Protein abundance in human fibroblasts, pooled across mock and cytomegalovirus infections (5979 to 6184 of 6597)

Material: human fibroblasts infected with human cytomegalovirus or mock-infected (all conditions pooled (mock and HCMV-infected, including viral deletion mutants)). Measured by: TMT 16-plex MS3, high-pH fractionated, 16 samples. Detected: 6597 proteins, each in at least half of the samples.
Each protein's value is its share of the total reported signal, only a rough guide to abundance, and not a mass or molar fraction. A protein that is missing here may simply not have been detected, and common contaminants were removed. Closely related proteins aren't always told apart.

Symbol,Protein,Matched species,Share (ppm)
CEP152,Centrosomal protein of 152 kDa,Homo sapiens,9.1
CRADD,Death domain-containing protein CRADD,Homo sapiens,9.1
SRPX,Sushi repeat-containing protein SRPX,Homo sapiens,9.1
SESN2,Sestrin-2,Homo sapiens,9.1
CD40,Tumor necrosis factor receptor superfamily member 5,Homo sapiens,9.1
DTNB,Dystrobrevin beta,Homo sapiens,9.1
DDX59,Probable ATP-dependent RNA helicase DDX59,Homo sapiens,9.1
TAB2,TGF-beta-activated kinase 1 and MAP3K7-binding protein 2,Homo sapiens,9.1
POLR2K,"DNA-directed RNA polymerases I, II, and III subunit RPABC4",Homo sapiens,9
RFXAP,Regulatory factor X-associated protein,Homo sapiens,9
PKP4,Plakophilin-4,Homo sapiens,9
SNX24,Sorting nexin-24,Homo sapiens,9
RNF10,E3 ubiquitin-protein ligase RNF10,Homo sapiens,9
SPICE1,Spindle and centriole-associated protein 1,Homo sapiens,9
TSR2,Pre-rRNA-processing protein TSR2 homolog,Homo sapiens,9
ABHD4,(Lyso)-N-acylphosphatidylethanolamine lipase,Homo sapiens,9
FBXO6,F-box only protein 6,Homo sapiens,9
TAF11,Transcription initiation factor TFIID subunit 11,Homo sapiens,9
ABTB2,Ankyrin repeat and BTB/POZ domain-containing protein 2,Homo sapiens,9
RGL3,Ral guanine nucleotide dissociation stimulator-like 3,Homo sapiens,8.9
EIF2AK1,Eukaryotic translation initiation factor 2-alpha kinase 1,Homo sapiens,8.9
URGCP,Up-regulator of cell proliferation,Homo sapiens,8.9
MYO1D,Unconventional myosin-Id,Homo sapiens,8.9
VEZT,Vezatin,Homo sapiens,8.9
GFER,FAD-linked sulfhydryl oxidase ALR,Homo sapiens,8.9
CNNM4,Metal transporter CNNM4,Homo sapiens,8.9
ST3GAL1,"CMP-N-acetylneuraminate-beta-galactosamide-alpha-2,3-sialyltransferase 1",Homo sapiens,8.9
KIF15,Kinesin-like protein KIF15,Homo sapiens,8.9
THEM6,Protein THEM6,Homo sapiens,8.9
TRIM8,E3 ubiquitin-protein ligase TRIM8,Homo sapiens,8.9
SLC1A3,Excitatory amino acid transporter 1,Homo sapiens,8.9
SLC35E1,Solute carrier family 35 member E1,Homo sapiens,8.9
TTC19,"Tetratricopeptide repeat protein 19, mitochondrial",Homo sapiens,8.9
ELAVL4,ELAV-like protein 4,Homo sapiens,8.9
VPS72,Vacuolar protein sorting-associated protein 72 homolog,Homo sapiens,8.9
ALG3,"Dol-P-Man:Man(5)GlcNAc(2)-PP-Dol alpha-1,3-mannosyltransferase",Homo sapiens,8.9
AP5Z1,AP-5 complex subunit zeta-1,Homo sapiens,8.8
DHX35,Probable ATP-dependent RNA helicase DHX35,Homo sapiens,8.8
MCC,Colorectal mutant cancer protein,Homo sapiens,8.8
PPP1R13L,RelA-associated inhibitor,Homo sapiens,8.8
MED13,Mediator of RNA polymerase II transcription subunit 13,Homo sapiens,8.8
UL148A,Protein UL148A,Human cytomegalovirus,8.8
DPY19L1,Protein C-mannosyl-transferase DPY19L1,Homo sapiens,8.8
SNX15,Sorting nexin-15,Homo sapiens,8.8
UBASH3B,Ubiquitin-associated and SH3 domain-containing protein B,Homo sapiens,8.8
ENPP2,Autotaxin,Homo sapiens,8.8
NOP10,H/ACA ribonucleoprotein complex subunit 3,Homo sapiens,8.7
BORCS7,BLOC-1-related complex subunit 7,Homo sapiens,8.7
NAA40,N-alpha-acetyltransferase 40,Homo sapiens,8.7
BLOC1S4,Biogenesis of lysosome-related organelles complex 1 subunit 4,Homo sapiens,8.7
PLSCR3,Phospholipid scramblase 3,Homo sapiens,8.7
REXO1,RNA exonuclease 1 homolog,Homo sapiens,8.7
PANK3,Pantothenate kinase 3,Homo sapiens,8.7
RSRC1,Serine/Arginine-related protein 53,Homo sapiens,8.7
F11R,Junctional adhesion molecule A,Homo sapiens,8.7
GOLGA7,Golgin subfamily A member 7,Homo sapiens,8.7
NUDT16,U8 snoRNA-decapping enzyme,Homo sapiens,8.7
CHPF2,Chondroitin sulfate glucuronyltransferase,Homo sapiens,8.7
ALKBH6,Probable RNA/DNA demethylase ALKBH6,Homo sapiens,8.7
MRGPRF,Mas-related G-protein coupled receptor member F,Homo sapiens,8.7
DPP7,Dipeptidyl peptidase 2,Homo sapiens,8.7
MRM1,"rRNA methyltransferase 1, mitochondrial",Homo sapiens,8.7
CSGALNACT2,Chondroitin sulfate N-acetylgalactosaminyltransferase 2,Homo sapiens,8.7
SPG7,Mitochondrial inner membrane m-AAA protease component paraplegin,Homo sapiens,8.7
MKRN1,E3 ubiquitin-protein ligase makorin-1,Homo sapiens,8.7
DYNC2H1,Cytoplasmic dynein 2 heavy chain 1,Homo sapiens,8.7
RELL1,RELT-like protein 1,Homo sapiens,8.6
DTNA,Dystrobrevin alpha,Homo sapiens,8.6
ANAPC4,Anaphase-promoting complex subunit 4,Homo sapiens,8.6
SCAI,Protein SCAI,Homo sapiens,8.6
GBP2,Guanylate-binding protein 2,Homo sapiens,8.5
UCK1,Uridine-cytidine kinase 1,Homo sapiens,8.5
LETMD1,LETM1 domain-containing protein 1,Homo sapiens,8.5
NECTIN3,Nectin-3,Homo sapiens,8.5
GPN3,GPN-loop GTPase 3,Homo sapiens,8.5
PATJ,InaD-like protein,Homo sapiens,8.5
KLHL12,Kelch-like protein 12,Homo sapiens,8.5
SLFN11,Schlafen family member 11,Homo sapiens,8.5
SLX9,Ribosome biogenesis protein SLX9 homolog,Homo sapiens,8.5
RPS6KB1,Ribosomal protein S6 kinase beta-1,Homo sapiens,8.5
MED20,Mediator of RNA polymerase II transcription subunit 20,Homo sapiens,8.5
STARD3NL,STARD3 N-terminal-like protein,Homo sapiens,8.4
AHDC1,Transcription factor Gibbin,Homo sapiens,8.4
CHTF18,Chromosome transmission fidelity protein 18 homolog,Homo sapiens,8.4
EMILIN2,EMILIN-2,Homo sapiens,8.4
TOGARAM1,TOG array regulator of axonemal microtubules protein 1,Homo sapiens,8.4
FYN,Tyrosine-protein kinase Fyn,Homo sapiens,8.4
FERRY3,Ferry endosomal RAB5 effector complex subunit 3,Homo sapiens,8.3
NAP1L5,Nucleosome assembly protein 1-like 5,Homo sapiens,8.3
UL15A,Uncharacterized protein UL15A,Human cytomegalovirus,8.3
ETNK1,Ethanolamine kinase 1,Homo sapiens,8.3
ROMO1,Reactive oxygen species modulator 1,Homo sapiens,8.3
IFI30,Gamma-interferon-inducible lysosomal thiol reductase,Homo sapiens,8.3
ZDHHC5,Palmitoyltransferase ZDHHC5,Homo sapiens,8.3
LONP2,"Lon protease homolog 2, peroxisomal",Homo sapiens,8.3
HGH1,Protein HGH1 homolog,Homo sapiens,8.3
CETN3,Centrin-3,Homo sapiens,8.3
MMS22L,Protein MMS22-like,Homo sapiens,8.3
NSD3,Histone-lysine N-methyltransferase NSD3,Homo sapiens,8.3
AP4B1,AP-4 complex subunit beta-1,Homo sapiens,8.3
HELLS,Lymphoid-specific helicase,Homo sapiens,8.2
KXD1,KxDL motif-containing protein 1,Homo sapiens,8.2
MTERF4,"Transcription termination factor 4, mitochondrial",Homo sapiens,8.2
PDK2,"[Pyruvate dehydrogenase (acetyl-transferring)] kinase isozyme 2, mitochondrial",Homo sapiens,8.2
MT3,Metallothionein-3,Homo sapiens,8.2
FIG4,Polyphosphoinositide phosphatase,Homo sapiens,8.2
RPP14,Ribonuclease P protein subunit p14,Homo sapiens,8.2
SKA3,Spindle and kinetochore-associated protein 3,Homo sapiens,8.2
WDR81,WD repeat-containing protein 81,Homo sapiens,8.2
APEX2,DNA-(apurinic or apyrimidinic site) endonuclease 2,Homo sapiens,8.2
C1D,Nuclear nucleic acid-binding protein C1D,Homo sapiens,8.2
ARAF,Serine/threonine-protein kinase A-Raf,Homo sapiens,8.2
USPL1,SUMO-specific isopeptidase USPL1,Homo sapiens,8.2
TRPT1,tRNA 2'-phosphotransferase 1,Homo sapiens,8.2
ARNT,Aryl hydrocarbon receptor nuclear translocator,Homo sapiens,8.2
ITPKB,Inositol-trisphosphate 3-kinase B,Homo sapiens,8.2
ACAP3,"Arf-GAP with coiled-coil, ANK repeat and PH domain-containing protein 3",Homo sapiens,8.2
ZFYVE27,Protrudin,Homo sapiens,8.2
MOSPD1,Motile sperm domain-containing protein 1,Homo sapiens,8.2
ACTR5,Actin-related protein 5,Homo sapiens,8.1
STK11IP,Serine/threonine-protein kinase 11-interacting protein,Homo sapiens,8.1
KCTD3,BTB/POZ domain-containing protein KCTD3,Homo sapiens,8.1
TMEM65,Transmembrane protein 65,Homo sapiens,8.1
FAM234A,Protein FAM234A,Homo sapiens,8.1
TIMM8A,Mitochondrial import inner membrane translocase subunit Tim8 A,Homo sapiens,8.1
FAM20B,Glycosaminoglycan xylosylkinase,Homo sapiens,8.1
MRPL42,Large ribosomal subunit protein mL42,Homo sapiens,8.1
CENPQ,Centromere protein Q,Homo sapiens,8
NUFIP1,FMR1-interacting protein NUFIP1,Homo sapiens,8
SCARF2,Scavenger receptor class F member 2,Homo sapiens,8
LRP1B,Low-density lipoprotein receptor-related protein 1B,Homo sapiens,8
PRPF40B,Pre-mRNA-processing factor 40 homolog B,Homo sapiens,8
MARCHF5,E3 ubiquitin-protein ligase MARCHF5,Homo sapiens,8
KAT6A,Histone acetyltransferase KAT6A,Homo sapiens,8
CHRAC1,Chromatin accessibility complex protein 1,Homo sapiens,8
MLLT6,Protein AF-17,Homo sapiens,8
ZFAND2B,AN1-type zinc finger protein 2B,Homo sapiens,8
SCAMP1,Secretory carrier-associated membrane protein 1,Homo sapiens,8
MFSD6,Major facilitator superfamily domain-containing protein 6,Homo sapiens,8
RCHY1,RING finger and CHY zinc finger domain-containing protein 1,Homo sapiens,8
MSI1,RNA-binding protein Musashi homolog 1,Homo sapiens,7.9
PPP2R2D,Serine/threonine-protein phosphatase 2A 55 kDa regulatory subunit B delta isoform,Homo sapiens,7.9
UL133,Protein UL133,Human cytomegalovirus,7.9
CCSER2,Serine-rich coiled-coil domain-containing protein 2,Homo sapiens,7.9
STK11,Serine/threonine-protein kinase STK11,Homo sapiens,7.9
CEP128,Centrosomal protein of 128 kDa,Homo sapiens,7.9
MYZAP,Myocardial zonula adherens protein,Homo sapiens,7.9
PARP12,Protein mono-ADP-ribosyltransferase PARP12,Homo sapiens,7.9
TAF12,Transcription initiation factor TFIID subunit 12,Homo sapiens,7.9
CEPT1,Choline/ethanolaminephosphotransferase 1,Homo sapiens,7.9
ADGRG1,Adhesion G-protein coupled receptor G1,Homo sapiens,7.9
MIDEAS,Mitotic deacetylase-associated SANT domain protein,Homo sapiens,7.9
TBC1D25,TBC1 domain family member 25,Homo sapiens,7.9
GTF3A,Transcription factor IIIA,Homo sapiens,7.9
MCRIP2,MAPK regulated corepressor interacting protein 2,Homo sapiens,7.8
DNMT3A,DNA (cytosine-5)-methyltransferase 3A,Homo sapiens,7.8
AXL,Tyrosine-protein kinase receptor UFO,Homo sapiens,7.8
GLIPR2,Golgi-associated plant pathogenesis-related protein 1,Homo sapiens,7.8
DLC1,Rho GTPase-activating protein 7,Homo sapiens,7.8
PWWP2A,PWWP domain-containing protein 2A,Homo sapiens,7.8
ARHGAP10,Rho GTPase-activating protein 10,Homo sapiens,7.8
CLIC6,Chloride intracellular channel protein 6,Homo sapiens,7.8
KLF16,Krueppel-like factor 16,Homo sapiens,7.8
LAMA5,Laminin subunit alpha-5,Homo sapiens,7.8
KCTD18,BTB/POZ domain-containing protein KCTD18,Homo sapiens,7.8
RPF1,Ribosome production factor 1,Homo sapiens,7.7
CHMP4C,Charged multivesicular body protein 4c,Homo sapiens,7.7
FBXW5,F-box/WD repeat-containing protein 5,Homo sapiens,7.7
RNASEL,2-5A-dependent ribonuclease,Homo sapiens,7.7
CHCHD5,Coiled-coil-helix-coiled-coil-helix domain-containing protein 5,Homo sapiens,7.7
RIC8B,Chaperone Ric-8B,Homo sapiens,7.7
LNPEP,Leucyl-cystinyl aminopeptidase,Homo sapiens,7.7
BCL7A,B-cell CLL/lymphoma 7 protein family member A,Homo sapiens,7.7
ZCCHC4,rRNA N(6)-adenosine-methyltransferase ZCCHC4,Homo sapiens,7.7
KLHL22,Kelch-like protein 22,Homo sapiens,7.7
LTBP3,Latent-transforming growth factor beta-binding protein 3,Homo sapiens,7.6
FAM169A,Soluble lamin-associated protein of 75 kDa,Homo sapiens,7.6
TWSG1,Twisted gastrulation protein homolog 1,Homo sapiens,7.6
GRAMD2B,GRAM domain-containing protein 2B,Homo sapiens,7.6
ACP6,Lysophosphatidic acid phosphatase type 6,Homo sapiens,7.6
HECW2,E3 ubiquitin-protein ligase HECW2,Homo sapiens,7.6
MYPN,Myopalladin,Homo sapiens,7.6
PPDPF,Pancreatic progenitor cell differentiation and proliferation factor,Homo sapiens,7.5
ZCCHC14,Zinc finger CCHC domain-containing protein 14,Homo sapiens,7.5
CMC4,Cx9C motif-containing protein 4,Homo sapiens,7.5
FOXC2,Forkhead box protein C2,Homo sapiens,7.5
MGARP,Protein MGARP,Homo sapiens,7.5
MRTFA,Myocardin-related transcription factor A,Homo sapiens,7.5
SNAP47,Synaptosomal-associated protein 47,Homo sapiens,7.5
RNASEH2B,Ribonuclease H2 subunit B,Homo sapiens,7.5
CHCHD6,MICOS complex subunit MIC25,Homo sapiens,7.5
MAD2L1,Mitotic spindle assembly checkpoint protein MAD2A,Homo sapiens,7.5
NEK3,Serine/threonine-protein kinase Nek3,Homo sapiens,7.5
MCL1,Induced myeloid leukemia cell differentiation protein Mcl-1,Homo sapiens,7.5
SLFN14,Protein SLFN14,Homo sapiens,7.5
TRAF3IP1,TRAF3-interacting protein 1,Homo sapiens,7.5
PNMA1,Paraneoplastic antigen Ma1,Homo sapiens,7.5
MPZL1,Myelin protein zero-like protein 1,Homo sapiens,7.5
RC3H2,Roquin-2,Homo sapiens,7.4
OCC1,Overexpressed in colon carcinoma 1 protein,Homo sapiens,7.4
DAZAP2,DAZ-associated protein 2,Homo sapiens,7.4
GLRX2,"Glutaredoxin-2, mitochondrial",Homo sapiens,7.4
ATF1,Cyclic AMP-dependent transcription factor ATF-1,Homo sapiens,7.4
PRAG1,Inactive tyrosine-protein kinase PRAG1,Homo sapiens,7.4
BMAL1,Basic helix-loop-helix ARNT-like protein 1,Homo sapiens,7.4
IFT122,Intraflagellar transport protein 122 homolog,Homo sapiens,7.4